## XP_020931125.1 (nebulin), Sus scrofa

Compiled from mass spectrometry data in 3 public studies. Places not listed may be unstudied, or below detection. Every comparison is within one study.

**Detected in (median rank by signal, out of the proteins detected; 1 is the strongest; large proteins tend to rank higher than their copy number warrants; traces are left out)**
• skeletal muscle (thigh) — rank 13 of 1700 (1 study)
• skeletal muscle (upper arm) — rank 15 of 1600 (1 study)
• skeletal muscle — rank 20 of 1800 (2 studies, 18 to 21)
• triceps brachii muscle — rank 18 of 950 (1 study)
• biceps femoris muscle — rank 19 of 910 (1 study)

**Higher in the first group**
• differentiated vs proliferating, DMD — satellite cells isolated from skeletal muscle of 3-day-old pigs and expanded in culture — quantified only in DMD differentiated (n=4)

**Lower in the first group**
• DMD exon 52 deletion vs wild type, younger than 1 week — skeletal muscle of domestic pigs — 2-fold (n=4)